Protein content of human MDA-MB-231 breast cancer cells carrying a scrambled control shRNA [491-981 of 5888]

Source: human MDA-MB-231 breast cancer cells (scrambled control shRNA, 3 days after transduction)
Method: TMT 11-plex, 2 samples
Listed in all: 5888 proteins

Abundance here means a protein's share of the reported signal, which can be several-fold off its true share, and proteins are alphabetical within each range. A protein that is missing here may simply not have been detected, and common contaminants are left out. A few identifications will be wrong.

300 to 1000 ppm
gene	name
ACADM	Medium-chain specific acyl-CoA dehydrogenase, mitochondrial
ACTR1A	Alpha-centractin
ACTR2	Actin-related protein 2
ADH5	Alcohol dehydrogenase class-3
ADRM1	Proteasomal ubiquitin receptor ADRM1
AIMP1	Aminoacyl tRNA synthase complex-interacting multifunctional protein 1
ALDH18A1	Delta-1-pyrroline-5-carboxylate synthase
ALDH1A3	Retinaldehyde dehydrogenase 3
ALDH1B1	Aldehyde dehydrogenase X, mitochondrial
ALDH7A1	Alpha-aminoadipic semialdehyde dehydrogenase
ALDH9A1	4-trimethylaminobutyraldehyde dehydrogenase
ANXA11	Annexin A11
ANXA4	Annexin A4
ANXA7	Annexin A7
AP2B1	AP-2 complex subunit beta
AP2M1	AP-2 complex subunit mu
APEX1	DNA repair nuclease/redox regulator APEX1
API5	Apoptosis inhibitor 5
ARHGDIB	Rho GDP-dissociation inhibitor 2
ARHGEF1	Rho guanine nucleotide exchange factor 1
ARHGEF2	Rho guanine nucleotide exchange factor 2
ARPC3	Actin-related protein 2/3 complex subunit 3
ASNS	Asparagine synthetase [glutamine-hydrolyzing]
ATP5PO	ATP synthase peripheral stalk subunit OSCP, mitochondrial
BTF3	Transcription factor BTF3
BZW1	eIF5-mimic protein 2
C1QBP	Complement component 1 Q subcomponent-binding protein, mitochondrial
CALM3	Calmodulin-3
CAND1	Cullin-associated NEDD8-dissociated protein 1
CAP2	Adenylyl cyclase-associated protein 2
CAPG	Macrophage-capping protein
CAPN1	Calpain-1 catalytic subunit
CAPN2	Calpain-2 catalytic subunit
CAPRIN1	Caprin-1
CAPZA1	F-actin-capping protein subunit alpha-1
CARS1	Cysteine--tRNA ligase, cytoplasmic
CASP3	Caspase-3
CBR1	Carbonyl reductase [NADPH] 1
CC2D1A	Coiled-coil and C2 domain-containing protein 1A
CCDC124	Coiled-coil domain-containing protein 124
CCDC6	Coiled-coil domain-containing protein 6
CCDC88A	Girdin
CD2AP	CD2-associated protein
CD44	CD44 antigen
CELF1	CUGBP Elav-like family member 1
CEP170	Centrosomal protein of 170 kDa
CHD4	Chromodomain-helicase-DNA-binding protein 4
CIT	Citron Rho-interacting kinase
CLIC4	Chloride intracellular channel protein 4
CLTB	Clathrin light chain B
CNN2	Calponin-2
CNP	2',3'-cyclic-nucleotide 3'-phosphodiesterase
COLGALT1	Procollagen galactosyltransferase 1
COPB1	Coatomer subunit beta
COPG1	Coatomer subunit gamma-1
CORO1B	Coronin-1B
CPSF6	Cleavage and polyadenylation specificity factor subunit 6
CSE1L	Exportin-2
CTNND1	Catenin delta-1
CTTN	Src substrate cortactin
DBN1	Drebrin
DDB1	DNA damage-binding protein 1
DDX17	Probable ATP-dependent RNA helicase DDX17
DDX19A	ATP-dependent RNA helicase DDX19A
DECR1	2,4-dienoyl-CoA reductase [(3E)-enoyl-CoA-producing], mitochondrial
DLAT	Dihydrolipoyllysine-residue acetyltransferase component of pyruvate dehydrogenase complex, mitochondrial
DLGAP5	Disks large-associated protein 5
DLST	Dihydrolipoyllysine-residue succinyltransferase component of 2-oxoglutarate dehydrogenase complex, mitochondrial
DNAJA1	DnaJ homolog subfamily A member 1
DNAJB1	DnaJ homolog subfamily B member 1
DNAJC9	DnaJ homolog subfamily C member 9
DPP3	Dipeptidyl peptidase 3
DSTN	Destrin
DTYMK	Thymidylate kinase
DYNC1I2	Cytoplasmic dynein 1 intermediate chain 2
DYNC1LI1	Cytoplasmic dynein 1 light intermediate chain 1
DYNC1LI2	Cytoplasmic dynein 1 light intermediate chain 2
ECH1	Delta(3,5)-Delta(2,4)-dienoyl-CoA isomerase, mitochondrial
ECHS1	Enoyl-CoA hydratase, mitochondrial
EDF1	Endothelial differentiation-related factor 1
EFTUD2	116 kDa U5 small nuclear ribonucleoprotein component
EHD4	EH domain-containing protein 4
EIF2A	Eukaryotic translation initiation factor 2A
EIF2S1	Eukaryotic translation initiation factor 2 subunit 1
EIF2S3	Eukaryotic translation initiation factor 2 subunit 3
EIF3B	Eukaryotic translation initiation factor 3 subunit B
EIF3CL	Eukaryotic translation initiation factor 3 subunit C-like protein
EIF3E	Eukaryotic translation initiation factor 3 subunit E
EIF3I	Eukaryotic translation initiation factor 3 subunit I
EIF4A3	Eukaryotic initiation factor 4A-III
EIF4B	Eukaryotic translation initiation factor 4B
EIF4G2	Eukaryotic translation initiation factor 4 gamma 2
EIF5	Eukaryotic translation initiation factor 5
EIF5A	Eukaryotic translation initiation factor 5A-1
EIF5B	Eukaryotic translation initiation factor 5B
ELAVL1	ELAV-like protein 1
EPB41L2	Band 4.1-like protein 2
EPS8L2	Epidermal growth factor receptor kinase substrate 8-like protein 2
ERO1A	ERO1-like protein alpha
ETFA	Electron transfer flavoprotein subunit alpha, mitochondrial
ETFB	Electron transfer flavoprotein subunit beta
EVPL	Envoplakin
EXOSC10	Exosome complex component 10
FARSB	Phenylalanine--tRNA ligase beta subunit
FAU	Ubiquitin-like FUBI-ribosomal protein eS30 fusion protein
FBL	rRNA 2'-O-methyltransferase fibrillarin
FEN1	Flap endonuclease 1
FERMT2	Fermitin family homolog 2
FNBP1	Formin-binding protein 1
FUBP1	Far upstream element-binding protein 1
FUBP3	Far upstream element-binding protein 3
FXR1	RNA-binding protein FXR1
G6PD	Glucose-6-phosphate 1-dehydrogenase
GBP1	Guanylate-binding protein 1
GDI1	Rab GDP dissociation inhibitor alpha
GFPT1	Glutamine--fructose-6-phosphate aminotransferase [isomerizing] 1
GLO1	Lactoylglutathione lyase
GMPS	GMP synthase [glutamine-hydrolyzing]
GNL3	Guanine nucleotide-binding protein-like 3
GOLGA3	Golgin subfamily A member 3
GOT1	Aspartate aminotransferase, cytoplasmic
GOT2	Aspartate aminotransferase, mitochondrial
GRPEL1	GrpE protein homolog 1, mitochondrial
GSPT1	Eukaryotic peptide chain release factor GTP-binding subunit ERF3A
GSTP1	Glutathione S-transferase P
GTF2I	General transcription factor II-I
H2AC20	Histone H2A type 2-C
H2AC25	Histone H2A type 3
HADH	Hydroxyacyl-coenzyme A dehydrogenase, mitochondrial
HADHB	Trifunctional enzyme subunit beta, mitochondrial
HCFC1	Host cell factor 1
HDGF	Hepatoma-derived growth factor
HGS	Hepatocyte growth factor-regulated tyrosine kinase substrate
HINT1	Adenosine 5'-monophosphoramidase HINT1
HK2	Hexokinase-2
HMGB2	High mobility group protein B2
HMGN2	Non-histone chromosomal protein HMG-17
HMGN4	High mobility group nucleosome-binding domain-containing protein 4
HP1BP3	Heterochromatin protein 1-binding protein 3
HPRT1	Hypoxanthine-guanine phosphoribosyltransferase
HSDL2	Hydroxysteroid dehydrogenase-like protein 2
HSPB1	Heat shock protein beta-1
HUWE1	E3 ubiquitin-protein ligase HUWE1
IARS1	Isoleucine--tRNA ligase, cytoplasmic
IGF2BP3	Insulin-like growth factor 2 mRNA-binding protein 3
IGF2R	Cation-independent mannose-6-phosphate receptor
IPO5	Importin-5
ITGB4	Integrin beta-4
KARS1	Lysine--tRNA ligase
KHDRBS1	KH domain-containing, RNA-binding, signal transduction-associated protein 1
KIF11	Kinesin-like protein KIF11
LARP1	La-related protein 1
LETM1	Mitochondrial proton/calcium exchanger protein
LRRFIP1	Leucine-rich repeat flightless-interacting protein 1
LUC7L2	Putative RNA-binding protein Luc7-like 2
LUZP1	Leucine zipper protein 1
LYAR	Cell growth-regulating nucleolar protein
MARCKS	Myristoylated alanine-rich C-kinase substrate
MARS1	Methionine--tRNA ligase, cytoplasmic
MCM3	DNA replication licensing factor MCM3
MCM5	DNA replication licensing factor MCM5
MCM6	DNA replication licensing factor MCM6
MSH2	DNA mismatch repair protein Msh2
MSH6	DNA mismatch repair protein Msh6
MT2A	Metallothionein-2
MTREX	Exosome RNA helicase MTR4
MYO18A	Unconventional myosin-XVIIIa
MYO1B	Unconventional myosin-Ib
NAP1L4	Nucleosome assembly protein 1-like 4
NARS1	Asparagine--tRNA ligase, cytoplasmic
NIBAN2	Protein Niban 2
NIT2	Omega-amidase NIT2
NMT1	Glycylpeptide N-tetradecanoyltransferase 1
NNT	NAD(P) transhydrogenase, mitochondrial
NOLC1	Nucleolar and coiled-body phosphoprotein 1
NOP2	28S rRNA (cytosine(4447)-C(5))-methyltransferase
NPLOC4	Nuclear protein localization protein 4 homolog
NT5E	5'-nucleotidase
NUCB1	Nucleobindin-1
NUDT5	ADP-sugar pyrophosphatase
NUFIP2	FMR1-interacting protein NUFIP2
NUP98	Nuclear pore complex protein Nup98-Nup96
OGDH	2-oxoglutarate dehydrogenase complex component E1
OPA1	Dynamin-like GTPase OPA1, mitochondrial
OSBP	Oxysterol-binding protein 1
OXSR1	Serine/threonine-protein kinase OSR1
PABPC4	Polyadenylate-binding protein 4
PACSIN2	Protein kinase C and casein kinase substrate in neurons protein 2
PALLD	Palladin
PC	Pyruvate carboxylase, mitochondrial
PCBP2	Poly(rC)-binding protein 2
PCK2	Phosphoenolpyruvate carboxykinase [GTP], mitochondrial
PDCD5	Programmed cell death protein 5
PDHB	Pyruvate dehydrogenase E1 component subunit beta, mitochondrial
PDLIM5	PDZ and LIM domain protein 5
PDLIM7	PDZ and LIM domain protein 7
PFDN2	Prefoldin subunit 2
PGM1	Phosphoglucomutase-1
PGM2	Phosphopentomutase
PHGDH	D-3-phosphoglycerate dehydrogenase
PITRM1	Presequence protease, mitochondrial
PLOD1	Procollagen-lysine,2-oxoglutarate 5-dioxygenase 1
PNN	Pinin
PNP	Purine nucleoside phosphorylase
POLR2A	DNA-directed RNA polymerase II subunit RPB1
PPP5C	Serine/threonine-protein phosphatase 5
PRDX2	Peroxiredoxin-2
PRDX3	Thioredoxin-dependent peroxide reductase, mitochondrial
PRDX5	Peroxiredoxin-5, mitochondrial
PRKAR1A	cAMP-dependent protein kinase type I-alpha regulatory subunit
PRKAR2A	cAMP-dependent protein kinase type II-alpha regulatory subunit
PRPF19	Pre-mRNA-processing factor 19
PRPF3	U4/U6 small nuclear ribonucleoprotein Prp3
PRPF6	Pre-mRNA-processing factor 6
PRPF8	Pre-mRNA-processing-splicing factor 8
PSAP	Prosaposin
PSAT1	Phosphoserine aminotransferase
PSMA4	Proteasome subunit alpha type-4
PSMD1	26S proteasome non-ATPase regulatory subunit 1
PSMD3	26S proteasome non-ATPase regulatory subunit 3
PSME1	Proteasome activator complex subunit 1
PSPC1	Paraspeckle component 1
PTGES3	Prostaglandin E synthase 3
PTMA	Prothymosin alpha
PTPN11	Tyrosine-protein phosphatase non-receptor type 11
PUM3	Pumilio homolog 3
PXN	Paxillin
QARS1	Glutamine--tRNA ligase
RAB1A	Ras-related protein Rab-1A
RAB1B	Ras-related protein Rab-1B
RAD23B	UV excision repair protein RAD23 homolog B
RAN	GTP-binding nuclear protein Ran
RANGAP1	Ran GTPase-activating protein 1
RBM25	RNA-binding protein 25
RCC2	Protein RCC2
RCN1	Reticulocalbin-1
RHOA	Transforming protein RhoA
ROCK1	Rho-associated protein kinase 1
RPL12	Large ribosomal subunit protein uL11
RPL13A	Large ribosomal subunit protein uL13
RPL18	Large ribosomal subunit protein eL18
RPL19	Large ribosomal subunit protein eL19
RPL22	Large ribosomal subunit protein eL22
RPL23A	Large ribosomal subunit protein uL23
RPL30	Large ribosomal subunit protein eL30
RPL31	Large ribosomal subunit protein eL31
RPL32	Large ribosomal subunit protein eL32
RPL35	Large ribosomal subunit protein uL29
RPL36	Large ribosomal subunit protein eL36
RPL38	Large ribosomal subunit protein eL38
RPL9	Large ribosomal subunit protein uL6
RPS10	Small ribosomal subunit protein eS10
RPS14	Small ribosomal subunit protein uS11
RPS15A	Small ribosomal subunit protein uS8
RPS21	Small ribosomal subunit protein eS21
RPS24	Small ribosomal subunit protein eS24
RPS25	Small ribosomal subunit protein eS25
RPS26	Small ribosomal subunit protein eS26
RPS28	Small ribosomal subunit protein eS28
RPSA	Small ribosomal subunit protein uS2
RTRAF	RNA transcription, translation and transport factor protein
S100A10	Protein S100-A10
SART3	Spliceosome associated factor 3, U4/U6 recycling protein
SBDS	Ribosome maturation protein SBDS
SDHA	Succinate dehydrogenase [ubiquinone] flavoprotein subunit, mitochondrial
SEC31A	Protein transport protein Sec31A
SEPTIN11	Septin-11
SEPTIN2	Septin-2
SERPINB1	Leukocyte elastase inhibitor
SERPINB9	Serpin B9
SF1	Splicing factor 1
SF3A1	Splicing factor 3A subunit 1
SF3A3	Splicing factor 3A subunit 3
SF3B1	Splicing factor 3B subunit 1
SF3B3	Splicing factor 3B subunit 3
SH3BGRL3	SH3 domain-binding glutamic acid-rich-like protein 3
SH3GL1	Endophilin-A2
SLTM	SAFB-like transcription modulator
SMS	Spermine synthase
SNRNP200	U5 small nuclear ribonucleoprotein 200 kDa helicase
SNRPD2	Small nuclear ribonucleoprotein Sm D2
SNW1	SNW domain-containing protein 1
SOD2	Superoxide dismutase [Mn], mitochondrial
SPAG9	C-Jun-amino-terminal kinase-interacting protein 4
SPATS2L	SPATS2-like protein
SQOR	Sulfide:quinone oxidoreductase, mitochondrial
SRP14	Signal recognition particle 14 kDa protein
SRP54	Signal recognition particle subunit SRP54
SRP68	Signal recognition particle subunit SRP68
SRP72	Signal recognition particle subunit SRP72
SRRT	Serrate RNA effector molecule homolog
SSBP1	Single-stranded DNA-binding protein, mitochondrial
STAU1	Double-stranded RNA-binding protein Staufen homolog 1
STRAP	Serine-threonine kinase receptor-associated protein
SUB1	Activated RNA polymerase II transcriptional coactivator p15
SUGT1	Protein SGT1 homolog
SVIL	Supervillin
SWAP70	Switch-associated protein 70
TARDBP	TAR DNA-binding protein 43
TBCA	Tubulin-specific chaperone A
TBCB	Tubulin-folding cofactor B
TCERG1	Transcription elongation regulator 1
TES	Testin
TFRC	Transferrin receptor protein 1
THBS1	Thrombospondin-1
THOP1	Thimet oligopeptidase
THRAP3	Thyroid hormone receptor-associated protein 3
TIMM44	Mitochondrial import inner membrane translocase subunit TIM44
TJP1	Tight junction protein 1
TMED10	Transmembrane emp24 domain-containing protein 10
TMOD3	Tropomodulin-3
TOP2B	DNA topoisomerase 2-beta
TRAP1	Heat shock protein 75 kDa, mitochondrial
TRIP10	Cdc42-interacting protein 4
TUBB6	Tubulin beta-6 chain
TWF2	Twinfilin-2
U2AF2	Splicing factor U2AF 65 kDa subunit
UBA2	SUMO-activating enzyme subunit 2
UBAP2L	Ubiquitin-associated protein 2-like
UBE2V2	Ubiquitin-conjugating enzyme E2 variant 2
UBXN1	UBX domain-containing protein 1
UGDH	UDP-glucose 6-dehydrogenase
UQCRC2	Cytochrome b-c1 complex subunit 2, mitochondrial
USP5	Ubiquitin carboxyl-terminal hydrolase 5
VAPA	Vesicle-associated membrane protein-associated protein A
VASP	Vasodilator-stimulated phosphoprotein
VAT1	Synaptic vesicle membrane protein VAT-1 homolog
VBP1	Prefoldin subunit 3
WARS1	Tryptophan--tRNA ligase, cytoplasmic
WDHD1	WD repeat and HMG-box DNA-binding protein 1
YWHAH	14-3-3 protein eta
ZC3H15	Zinc finger CCCH domain-containing protein 15

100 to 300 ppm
gene name	name
ABCF2	ATP-binding cassette sub-family F member 2
ACOT9	Acyl-coenzyme A thioesterase 9, mitochondrial
ACTL6A	Actin-like protein 6A
ADGRE5	Adhesion G protein-coupled receptor E5
AFDN	Afadin
AGPS	Alkyldihydroxyacetonephosphate synthase, peroxisomal
AK1	Adenylate kinase isoenzyme 1
AKAP12	A-kinase anchor protein 12
AKAP9	A-kinase anchor protein 9
AKR1A1	Aldo-keto reductase family 1 member A1
AKR1B1	Aldo-keto reductase family 1 member B1
ARHGAP29	Rho GTPase-activating protein 29
ARPC2	Actin-related protein 2/3 complex subunit 2
ATP5PD	ATP synthase peripheral stalk subunit d, mitochondrial
ATP5PF	ATP synthase peripheral stalk subunit F6, mitochondrial
ATXN2	Ataxin-2
BAG2	BAG family molecular chaperone regulator 2
BAIAP2	BAR/IMD domain-containing adapter protein 2
BUB3	Mitotic checkpoint protein BUB3
C19orf53	Leydig cell tumor 10 kDa protein homolog
CAPNS1	Calpain small subunit 1
CCAR2	Cell cycle and apoptosis regulator protein 2
CCDC50	Coiled-coil domain-containing protein 50
CDC42	Cell division control protein 42 homolog
CFL2	Cofilin-2
CHMP2A	Charged multivesicular body protein 2a
CHMP4B	Charged multivesicular body protein 4b
CKB	Creatine kinase B-type
CLTA	Clathrin light chain A
COPE	Coatomer subunit epsilon
COPS4	COP9 signalosome complex subunit 4
CPNE3	Copine-3
CS	Citrate synthase, mitochondrial
DAZAP1	DAZ-associated protein 1
DDX39B	Spliceosome RNA helicase DDX39B
DKC1	H/ACA ribonucleoprotein complex subunit DKC1
DNM1L	Dynamin-1-like protein
ECPAS	Proteasome adapter and scaffold protein ECM29
EIF1AX	Eukaryotic translation initiation factor 1A, X-chromosomal
EIF3F	Eukaryotic translation initiation factor 3 subunit F
EIF3G	Eukaryotic translation initiation factor 3 subunit G
EIF4H	Eukaryotic translation initiation factor 4H
ENO3	Beta-enolase
EPHA2	Ephrin type-A receptor 2
EPS15L1	Epidermal growth factor receptor substrate 15-like 1
ERH	Enhancer of rudimentary homolog
ESYT1	Extended synaptotagmin-1
ETF1	Eukaryotic peptide chain release factor subunit 1
FKBP1A	Peptidyl-prolyl cis-trans isomerase FKBP1A
FKBP5	Peptidyl-prolyl cis-trans isomerase FKBP5
FKBP8	Peptidyl-prolyl cis-trans isomerase FKBP8
GATAD2A	Transcriptional repressor p66-alpha
GLG1	Golgi apparatus protein 1
GLRX3	Glutaredoxin-3
GNB1	Guanine nucleotide-binding protein G(I)/G(S)/G(T) subunit beta-1
GRN	Progranulin
H2AZ2	Histone H2A.V
H2BC21	Histone H2B type 2-E
HLA-A	HLA class I histocompatibility antigen, A alpha chain
HMGB3	High mobility group protein B3
HNRNPH3	Heterogeneous nuclear ribonucleoprotein H3
HPCAL1	Hippocalcin-like protein 1
ILF2	Interleukin enhancer-binding factor 2
INF2	Inverted formin-2
IVL	Involucrin
JPT2	Jupiter microtubule associated homolog 2
KPNA2	Importin subunit alpha-1
LAMC2	Laminin subunit gamma-2
LARP4B	La-related protein 4B
LGALS3	Galectin-3
LMAN1	Protein ERGIC-53
LRRC47	Leucine-rich repeat-containing protein 47
MAGED2	Melanoma-associated antigen D2
MAP7D3	MAP7 domain-containing protein 3
MAT2B	Methionine adenosyltransferase 2 subunit beta
MIA3	Transport and Golgi organization protein 1 homolog
MRE11	Double-strand break repair protein MRE11
MTDH	Protein LYRIC
MYL12B	Myosin regulatory light chain 12B
NAPA	Alpha-soluble NSF attachment protein
NAPG	Gamma-soluble NSF attachment protein
NCAPH	Condensin complex subunit 2
NES	Nestin
NKRF	NF-kappa-B-repressing factor
NUDT21	Cleavage and polyadenylation specificity factor subunit 5
NUP214	Nuclear pore complex protein Nup214
OAT	Ornithine aminotransferase, mitochondrial
OPTN	Optineurin
OSBPL3	Oxysterol-binding protein-related protein 3
PAWR	PRKC apoptosis WT1 regulator protein
PBK	Lymphokine-activated killer T-cell-originated protein kinase
PDLIM1	PDZ and LIM domain protein 1
PFAS	Phosphoribosylformylglycinamidine synthase
PFDN1	Prefoldin subunit 1
PFDN6	Prefoldin subunit 6
PIN1	Peptidyl-prolyl cis-trans isomerase NIMA-interacting 1
PIN4	Peptidyl-prolyl cis-trans isomerase NIMA-interacting 4
PITPNB	Phosphatidylinositol transfer protein beta isoform
PKN1	Serine/threonine-protein kinase N1
PKN2	Serine/threonine-protein kinase N2
PML	Protein PML
POLR2B	DNA-directed RNA polymerase II subunit RPB2
PPA2	Inorganic pyrophosphatase 2, mitochondrial
PPIF	Peptidyl-prolyl cis-trans isomerase F, mitochondrial
PPP1R13L	RelA-associated inhibitor
PPP1R18	Phostensin
PPP2CB	Serine/threonine-protein phosphatase 2A catalytic subunit beta isoform
PRKCA	Protein kinase C alpha type
PRMT1	Protein arginine N-methyltransferase 1
PRRC2A	Protein PRRC2A
PSMA3	Proteasome subunit alpha type-3
PSMB5	Proteasome subunit beta type-5
PSMD13	26S proteasome non-ATPase regulatory subunit 13
PSMD4	26S proteasome non-ATPase regulatory subunit 4
PSMD9	26S proteasome non-ATPase regulatory subunit 9
PTPN1	Tyrosine-protein phosphatase non-receptor type 1
RAB14	Ras-related protein Rab-14
RBM12	RNA-binding protein 12
RCC1	Regulator of chromosome condensation
REXO2	Oligoribonuclease, mitochondrial
RNF40	E3 ubiquitin-protein ligase BRE1B
RPL11	Large ribosomal subunit protein uL5
RPL37	Large ribosomal subunit protein eL37
RPL37A	Large ribosomal subunit protein eL43
RUFY1	RUN and FYVE domain-containing protein 1
SAE1	SUMO-activating enzyme subunit 1
SART1	U4/U6.U5 tri-snRNP-associated protein 1
SCFD1	Sec1 family domain-containing protein 1
SCRN1	Secernin-1
SDHB	Succinate dehydrogenase [ubiquinone] iron-sulfur subunit, mitochondrial
SEC23IP	SEC23-interacting protein
SEC24C	Protein transport protein Sec24C
SFXN1	Sideroflexin-1
SMARCC2	SWI/SNF complex subunit SMARCC2
SMTN	Smoothelin
SMU1	WD40 repeat-containing protein SMU1
SNRPA1	U2 small nuclear ribonucleoprotein A'
SNRPD3	Small nuclear ribonucleoprotein Sm D3
SNX1	Sorting nexin-1
SON	Protein SON
SPTBN2	Spectrin beta chain, non-erythrocytic 2
SRRM2	Serine/arginine repetitive matrix protein 2
SRSF3	Serine/arginine-rich splicing factor 3
STXBP2	Syntaxin-binding protein 2
TFG	Protein TFG
TIAL1	Nucleolysin TIAR
TNPO1	Transportin-1
TOR1AIP1	Torsin-1A-interacting protein 1
TPP2	Tripeptidyl-peptidase 2
TTC1	Tetratricopeptide repeat protein 1
TXLNA	Alpha-taxilin
TXNL1	Thioredoxin-like protein 1
UQCRB	Cytochrome b-c1 complex subunit 7
USF1	Upstream stimulatory factor 1
VDAC3	Non-selective voltage-gated ion channel VDAC3
XPNPEP1	Xaa-Pro aminopeptidase 1
XRN2	5'-3' exoribonuclease 2
YBX1	Y-box-binding protein 1
YLPM1	YLP motif-containing protein 1